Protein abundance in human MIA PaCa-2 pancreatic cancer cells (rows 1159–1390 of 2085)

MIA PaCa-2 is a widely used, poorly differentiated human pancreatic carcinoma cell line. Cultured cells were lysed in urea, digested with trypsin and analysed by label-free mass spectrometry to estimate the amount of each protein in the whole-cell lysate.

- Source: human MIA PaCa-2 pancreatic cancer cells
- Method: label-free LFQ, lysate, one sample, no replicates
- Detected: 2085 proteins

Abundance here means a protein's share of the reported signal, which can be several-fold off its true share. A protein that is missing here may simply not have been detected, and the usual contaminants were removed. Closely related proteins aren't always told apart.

- MRTO4 mRNA turnover protein 4 homolog [Q9UKD2]	69 ppm
- FTSJ3 pre-rRNA 2'-O-ribose RNA methyltransferase FTSJ3 [Q8IY81]	69 ppm
- RRM1 Ribonucleoside-diphosphate reductase large subunit [P23921]	69 ppm
- LSM5 U6 snRNA-associated Sm-like protein LSm5 [Q9Y4Y9]	68 ppm
- ABRACL Costars family protein ABRACL [Q9P1F3]	68 ppm
- NAPA/NAPB Alpha-soluble NSF attachment protein [P54920]	68 ppm
- MRE11 Double-strand break repair protein MRE11 [P49959]	68 ppm
- CLTB Clathrin light chain B [P09497]	68 ppm
- P4HA1 Prolyl 4-hydroxylase subunit alpha-1 [P13674]	68 ppm
- MGLL Monoglyceride lipase [Q99685]	68 ppm
- CRK Adapter molecule crk [P46108]	68 ppm
- TIAL1 Nucleolysin TIAR [Q01085]	67 ppm
- RPA2 Replication protein A 32 kDa subunit [P15927]	67 ppm
- BRIX1 Ribosome biogenesis protein BRX1 homolog [Q8TDN6]	67 ppm
- NDUFV1 NADH dehydrogenase [ubiquinone] flavoprotein 1, mitochondrial [P49821]	67 ppm
- PCNP PEST proteolytic signal-containing nuclear protein [Q8WW12]	67 ppm
- MIX23 Protein MIX23 [Q4VC31]	67 ppm
- EIF4E/EIF4E1B Eukaryotic translation initiation factor 4E [P06730]	67 ppm
- VTA1 Vacuolar protein sorting-associated protein VTA1 homolog [Q9NP79]	67 ppm
- PDCD10 Programmed cell death protein 10 [Q9BUL8]	67 ppm
- PFDN1 Prefoldin subunit 1 [O60925]	67 ppm
- DLG1/DLG4 Disks large homolog 1 [Q12959]	67 ppm
- MARCKSL1 MARCKS-related protein [P49006]	67 ppm
- SART3 Spliceosome associated factor 3, U4/U6 recycling protein [Q15020]	67 ppm
- LSM8 U6 snRNA-associated Sm-like protein LSm8 [O95777]	67 ppm
- YAP1 Transcriptional coactivator YAP1 [P46937]	66 ppm
- ITGAV Integrin alpha-V [P06756]	66 ppm
- TBL1XR1 F-box-like/WD repeat-containing protein TBL1XR1 [Q9BZK7]	66 ppm
- RRP12 RRP12-like protein [Q5JTH9]	66 ppm
- APMAP Adipocyte plasma membrane-associated protein [Q9HDC9]	66 ppm
- TIMM13 Mitochondrial import inner membrane translocase subunit Tim13 [Q9Y5L4]	66 ppm
- GDA Guanine deaminase [Q9Y2T3]	66 ppm
- VRK1 Serine/threonine-protein kinase VRK1 [Q99986]	66 ppm
- SNX6 Sorting nexin-6 [Q9UNH7]	65 ppm
- ADSL Adenylosuccinate lyase [P30566]	65 ppm
- GTPBP4 GTP-binding protein 4 [Q9BZE4]	65 ppm
- OCIAD2 OCIA domain-containing protein 2 [Q56VL3]	65 ppm
- SURF4 Surfeit locus protein 4 [O15260]	65 ppm
- PHPT1 14 kDa phosphohistidine phosphatase [Q9NRX4]	65 ppm
- PPP1CB Serine/threonine-protein phosphatase PP1-beta catalytic subunit [P62140]	65 ppm
- CELF1/CELF2 CUGBP Elav-like family member 1 [Q92879]	65 ppm
- PNPT1 Polyribonucleotide nucleotidyltransferase 1, mitochondrial [Q8TCS8]	65 ppm
- NCAPH Condensin complex subunit 2 [Q15003]	64 ppm
- LSM7 U6 snRNA-associated Sm-like protein LSm7 [Q9UK45]	64 ppm
- NPM3 Nucleoplasmin-3 [O75607]	64 ppm
- GMFB Glia maturation factor beta [P60983]	64 ppm
- TRMT10C tRNA methyltransferase 10 homolog C [Q7L0Y3]	64 ppm
- PTPN11 Tyrosine-protein phosphatase non-receptor type 11 [Q06124]	63 ppm
- HSPA4L Heat shock 70 kDa protein 4L [O95757]	63 ppm
- TPD52 Tumor protein D52 [P55327]	63 ppm
- MSH6 DNA mismatch repair protein Msh6 [P52701]	63 ppm
- PITPNB Phosphatidylinositol transfer protein beta isoform [P48739]	63 ppm
- PPME1 Protein phosphatase methylesterase 1 [Q9Y570]	63 ppm
- COX6C Cytochrome c oxidase subunit 6C [P09669]	63 ppm
- MRPL1 Large ribosomal subunit protein uL1m [Q9BYD6]	63 ppm
- SEC24C Protein transport protein Sec24C [P53992]	63 ppm
- ATP5F1EP2/ATP5F1E ATP synthase subunit epsilon-like protein, mitochondrial [Q5VTU8]	63 ppm
- PFDN4 Prefoldin subunit 4 [Q9NQP4]	63 ppm
- AXL Tyrosine-protein kinase receptor UFO [P30530]	62 ppm
- GPS1 COP9 signalosome complex subunit 1 [Q13098]	62 ppm
- SH3GL1/SH3GL2/SH3GL3 Endophilin-A2 [Q99961]	62 ppm
- NUCB1 Nucleobindin-1 [Q02818]	61 ppm
- FAM98B Protein FAM98B [Q52LJ0]	61 ppm
- TUBB3 Tubulin beta-3 chain [Q13509]	61 ppm
- ACAT2 Acetyl-CoA acetyltransferase, cytosolic [Q9BWD1]	61 ppm
- ATP1B3 Sodium/potassium-transporting ATPase subunit beta-3 [P54709]	61 ppm
- BOP1 Ribosome biogenesis protein BOP1 [Q14137]	61 ppm
- EMG1 Ribosomal RNA small subunit methyltransferase NEP1 [Q92979]	61 ppm
- SAP18 Histone deacetylase complex subunit SAP18 [O00422]	61 ppm
- USP7 Ubiquitin carboxyl-terminal hydrolase 7 [Q93009]	61 ppm
- RPA3 Replication protein A 14 kDa subunit [P35244]	61 ppm
- THOC2 THO complex subunit 2 [Q8NI27]	60 ppm
- CLUH/PCDHAC2 Clustered mitochondria protein homolog [O75153]	60 ppm
- PELP1 Proline-, glutamic acid- and leucine-rich protein 1 [Q8IZL8]	60 ppm
- ITPA Inosine triphosphate pyrophosphatase [Q9BY32]	60 ppm
- UBE2C Ubiquitin-conjugating enzyme E2 C [O00762]	60 ppm
- PFKM ATP-dependent 6-phosphofructokinase, muscle type [P08237]	60 ppm
- CTBP2 C-terminal-binding protein 2 [P56545]	60 ppm
- DIAPH1 Protein diaphanous homolog 1 [O60610]	59 ppm
- UMPS Uridine 5'-monophosphate synthase [P11172]	59 ppm
- CBR3 Carbonyl reductase [NADPH] 3 [O75828]	59 ppm
- GDI1 Rab GDP dissociation inhibitor alpha [P31150]	59 ppm
- HIBADH 3-hydroxyisobutyrate dehydrogenase, mitochondrial [P31937]	58 ppm
- CD151 CD151 antigen [P48509]	58 ppm
- GNPDA1/GNPDA2 Glucosamine-6-phosphate deaminase 1 [P46926]	58 ppm
- HAT1 Histone acetyltransferase type B catalytic subunit [O14929]	58 ppm
- HPCAL1/HPCA/NCALD Hippocalcin-like protein 1 [P37235]	58 ppm
- AP1G1 AP-1 complex subunit gamma-1 [O43747]	58 ppm
- PPP2R2A/PPP2R2B/PPP2R2C Serine/threonine-protein phosphatase 2A 55 kDa regulatory subunit B alpha isoform [P63151]	58 ppm
- TIMM44 Mitochondrial import inner membrane translocase subunit TIM44 [O43615]	58 ppm
- GSR Glutathione reductase, mitochondrial [P00390]	58 ppm
- NOP56 Nucleolar protein 56 [O00567]	58 ppm
- RELA Transcription factor p65 [Q04206]	57 ppm
- ACADM Medium-chain specific acyl-CoA dehydrogenase, mitochondrial [P11310]	57 ppm
- ERGIC1 Endoplasmic reticulum-Golgi intermediate compartment protein 1 [Q969X5]	57 ppm
- SYNGR2 Synaptogyrin-2 [O43760]	57 ppm
- CKS1B Cyclin-dependent kinases regulatory subunit 1 [P61024]	57 ppm
- ATG3 Ubiquitin-like-conjugating enzyme ATG3 [Q9NT62]	57 ppm
- POP1 Ribonucleases P/MRP protein subunit POP1 [Q99575]	57 ppm
- GNG12 Guanine nucleotide-binding protein G(I)/G(S)/G(O) subunit gamma-12 [Q9UBI6]	56 ppm
- COPS3 COP9 signalosome complex subunit 3 [Q9UNS2]	56 ppm
- ZNRD2 Protein ZNRD2 [O60232]	56 ppm
- ACOT1/ACOT2 Acyl-coenzyme A thioesterase 1 [Q86TX2]	56 ppm
- TTLL12 Tubulin--tyrosine ligase-like protein 12 [Q14166]	56 ppm
- EIF2AK2 Interferon-induced, double-stranded RNA-activated protein kinase [P19525]	55 ppm
- PDCD4 Programmed cell death protein 4 [Q53EL6]	55 ppm
- DCPS m7GpppX diphosphatase [Q96C86]	55 ppm
- DENR Density-regulated protein [O43583]	55 ppm
- NAA50 N-alpha-acetyltransferase 50 [Q9GZZ1]	55 ppm
- LMAN1 Protein ERGIC-53 [P49257]	55 ppm
- SRSF10/SRSF12 Serine/arginine-rich splicing factor 10 [O75494]	55 ppm
- NPC2 NPC intracellular cholesterol transporter 2 [P61916]	55 ppm
- ROCK2 Rho-associated protein kinase 2 [O75116]	55 ppm
- SEC31A Protein transport protein Sec31A [O94979]	55 ppm
- LIN7C/LIN7A/LIN7B Protein lin-7 homolog C [Q9NUP9]	55 ppm
- NPLOC4 Nuclear protein localization protein 4 homolog [Q8TAT6]	54 ppm
- BAG2 BAG family molecular chaperone regulator 2 [O95816]	54 ppm
- RBX1 E3 ubiquitin-protein ligase RBX1 [P62877]	54 ppm
- PPP3R1 Calcineurin subunit B type 1 [P63098]	54 ppm
- WDR12 Ribosome biogenesis protein WDR12 [Q9GZL7]	54 ppm
- CNOT1 CCR4-NOT transcription complex subunit 1 [A5YKK6]	54 ppm
- S100A9 Protein S100-A9 [P06702]	54 ppm
- LETM1 Mitochondrial proton/calcium exchanger protein [O95202]	54 ppm
- IDI1/IDI2 Isopentenyl-diphosphate Delta-isomerase 1 [Q13907]	54 ppm
- PLAA Phospholipase A-2-activating protein [Q9Y263]	54 ppm
- SRRM1 Serine/arginine repetitive matrix protein 1 [Q8IYB3]	54 ppm
- PSMD10 26S proteasome non-ATPase regulatory subunit 10 [O75832]	54 ppm
- PPP1R7 Protein phosphatase 1 regulatory subunit 7 [Q15435]	53 ppm
- BCAP31 B-cell receptor-associated protein 31 [P51572]	53 ppm
- KPNA6/KPNA5 Importin subunit alpha-7 [O60684]	53 ppm
- ADI1 Acireductone dioxygenase [Q9BV57]	53 ppm
- BLVRB Flavin reductase (NADPH) [P30043]	52 ppm
- GET3 ATPase GET3 [O43681]	52 ppm
- ACY1 Aminoacylase-1 [Q03154]	52 ppm
- GSTK1 Glutathione S-transferase kappa 1 [Q9Y2Q3]	52 ppm
- LSM3 U6 snRNA-associated Sm-like protein LSm3 [P62310]	52 ppm
- RAE1 mRNA export factor RAE1 [P78406]	52 ppm
- MESD LRP chaperone MESD [Q14696]	52 ppm
- GFUS GDP-L-fucose synthase [Q13630]	51 ppm
- RBM4 RNA-binding protein 4 [Q9BWF3]	51 ppm
- AKR1C2 Aldo-keto reductase family 1 member C2 [P52895]	51 ppm
- LACTB2 Endoribonuclease LACTB2 [Q53H82]	51 ppm
- NDUFS2 NADH dehydrogenase [ubiquinone] iron-sulfur protein 2, mitochondrial [O75306]	51 ppm
- PPP5C Serine/threonine-protein phosphatase 5 [P53041]	51 ppm
- DDX42 ATP-dependent RNA helicase DDX42 [Q86XP3]	51 ppm
- CCDC124 Coiled-coil domain-containing protein 124 [Q96CT7]	51 ppm
- TXNDC12 Thioredoxin domain-containing protein 12 [O95881]	51 ppm
- ALDH7A1 Alpha-aminoadipic semialdehyde dehydrogenase [P49419]	51 ppm
- PCYT1A/PCYT1B Choline-phosphate cytidylyltransferase A [P49585]	50 ppm
- SKIC8 Superkiller complex protein 8 [Q9GZS3]	50 ppm
- ZNF326 DBIRD complex subunit ZNF326 [Q5BKZ1]	50 ppm
- S100A8 Protein S100-A8 [P05109]	50 ppm
- EIF4A2 Eukaryotic initiation factor 4A-II [Q14240]	50 ppm
- NDUFAB1 Acyl carrier protein, mitochondrial [O14561]	50 ppm
- TM9SF2 Transmembrane 9 superfamily member 2 [Q99805]	50 ppm
- TNS3/TNS2 Tensin-3 [Q68CZ2]	50 ppm
- PML Protein PML [P29590]	50 ppm
- QKI KH domain-containing RNA-binding protein QKI [Q96PU8]	50 ppm
- HLA-B/HLA-G HLA class I histocompatibility antigen, B alpha chain [P01889]	50 ppm
- HEXB Beta-hexosaminidase subunit beta [P07686]	50 ppm
- ACSL3 Fatty acid CoA ligase Acsl3 [O95573]	50 ppm
- FLOT1 Flotillin-1 [O75955]	50 ppm
- SH3BGRL Adapter SH3BGRL [O75368]	50 ppm
- ZNF638 Zinc finger protein 638 [Q14966]	50 ppm
- SLC25A1 Tricarboxylate transport protein, mitochondrial [P53007]	50 ppm
- MTCH2 Mitochondrial carrier homolog 2 [Q9Y6C9]	49 ppm
- ECI1 Enoyl-CoA delta isomerase 1, mitochondrial [P42126]	49 ppm
- UBA3 NEDD8-activating enzyme E1 catalytic subunit [Q8TBC4]	49 ppm
- CHMP1A Charged multivesicular body protein 1a [Q9HD42]	49 ppm
- PACSIN2 Protein kinase C and casein kinase substrate in neurons protein 2 [Q9UNF0]	49 ppm
- RFC2 Replication factor C subunit 2 [P35250]	49 ppm
- PAIP1 Polyadenylate-binding protein-interacting protein 1 [Q9H074]	49 ppm
- SF3B6 Splicing factor 3B subunit 6 [Q9Y3B4]	49 ppm
- TACSTD2 Tumor-associated calcium signal transducer 2 [P09758]	49 ppm
- PSMD9 26S proteasome non-ATPase regulatory subunit 9 [O00233]	49 ppm
- SART1 U4/U6.U5 tri-snRNP-associated protein 1 [O43290]	49 ppm
- PLP2 Proteolipid protein 2 [Q04941]	49 ppm
- CHMP5 Charged multivesicular body protein 5 [Q9NZZ3]	48 ppm
- BCAM Basal cell adhesion molecule [P50895]	48 ppm
- SRSF5 Serine/arginine-rich splicing factor 5 [Q13243]	48 ppm
- CASP3 Caspase-3 [P42574]	48 ppm
- TCERG1/CBLL1/TCERG1L Transcription elongation regulator 1 [O14776]	48 ppm
- ARHGEF1 Rho guanine nucleotide exchange factor 1 [Q92888]	48 ppm
- AP3D1 AP-3 complex subunit delta-1 [O14617]	48 ppm
- CTNNA1/CTNNA2/CTNNA3 Catenin alpha-1 [P35221]	48 ppm
- PARVA Alpha-parvin [Q9NVD7]	48 ppm
- HSDL2 Hydroxysteroid dehydrogenase-like protein 2 [Q6YN16]	48 ppm
- CSK/MATK Tyrosine-protein kinase CSK [P41240]	48 ppm
- UROD Uroporphyrinogen decarboxylase [P06132]	48 ppm
- NDUFA9 NADH dehydrogenase [ubiquinone] 1 alpha subcomplex subunit 9, mitochondrial [Q16795]	48 ppm
- DYNC1LI1 Cytoplasmic dynein 1 light intermediate chain 1 [Q9Y6G9]	48 ppm
- CARM1 Histone-arginine methyltransferase CARM1 [Q86X55]	48 ppm
- H1-2/H1-1/H1-6 Histone H1.2 [P16403]	47 ppm
- STAT1 Signal transducer and activator of transcription 1-alpha/beta [P42224]	47 ppm
- CSNK2A2 Casein kinase II subunit alpha' [P19784]	47 ppm
- RALB Ras-related protein Ral-B [P11234]	47 ppm
- KTN1/MARF1 Kinectin [Q86UP2]	47 ppm
- ARPC5L Actin-related protein 2/3 complex subunit 5-like protein [Q9BPX5]	47 ppm
- PTGES2 Prostaglandin E synthase 2 [Q9H7Z7]	47 ppm
- GRB2 Growth factor receptor-bound protein 2 [P62993]	47 ppm
- KPNA3 Importin subunit alpha-4 [O00505]	47 ppm
- NCKAP1 Nck-associated protein 1 [Q9Y2A7]	47 ppm
- TMA7 Translation machinery-associated protein 7 [Q9Y2S6]	47 ppm
- UBE2V2 Ubiquitin-conjugating enzyme E2 variant 2 [Q15819]	47 ppm
- EDC4 Enhancer of mRNA-decapping protein 4 [Q6P2E9]	47 ppm
- PDLIM1 PDZ and LIM domain protein 1 [O00151]	47 ppm
- SGTA Small glutamine-rich tetratricopeptide repeat-containing protein alpha [O43765]	47 ppm
- UNC45A Protein unc-45 homolog A [Q9H3U1]	47 ppm
- AP1M1 AP-1 complex subunit mu-1 [Q9BXS5]	47 ppm
- ILK Scaffold protein ILK [Q13418]	46 ppm
- GRN Progranulin [P28799]	46 ppm
- POLR2H DNA-directed RNA polymerases I, II, and III subunit RPABC3 [P52434]	46 ppm
- RAB35 Ras-related protein Rab-35 [Q15286]	46 ppm
- SH3GLB1 Endophilin-B1 [Q9Y371]	46 ppm
- ACOT9 Acyl-coenzyme A thioesterase 9, mitochondrial [Q9Y305]	46 ppm
- CSTB Cystatin-B [P04080]	46 ppm
- ALDH2 Aldehyde dehydrogenase, mitochondrial [P05091]	46 ppm
- PTPRF/PTPRD/PTPRS Receptor-type tyrosine-protein phosphatase F [P10586]	46 ppm
- KPNA1 Importin subunit alpha-5 [P52294]	46 ppm
- TRIP6 Thyroid receptor-interacting protein 6 [Q15654]	46 ppm
- ZNF185 Zinc finger protein 185 [O15231]	46 ppm
- PRPF6 Pre-mRNA-processing factor 6 [O94906]	45 ppm
- ARF6 ADP-ribosylation factor 6 [P62330]	45 ppm
- PAPSS2 Bifunctional 3'-phosphoadenosine 5'-phosphosulfate synthase 2 [O95340]	45 ppm
- BCAS2 Pre-mRNA-splicing factor SPF27 [O75934]	45 ppm
- C11orf68 UPF0696 protein C11orf68 [Q9H3H3]	45 ppm
- PFKL ATP-dependent 6-phosphofructokinase, liver type [P17858]	45 ppm
- TTC1/TBC1D2 Tetratricopeptide repeat protein 1 [Q99614]	45 ppm
- BAX Apoptosis regulator BAX [Q07812]	45 ppm
- LZIC Protein LZIC [Q8WZA0]	45 ppm
- MYDGF Myeloid-derived growth factor [Q969H8]	45 ppm
- RAVER1 Ribonucleoprotein PTB-binding 1 [Q8IY67]	44 ppm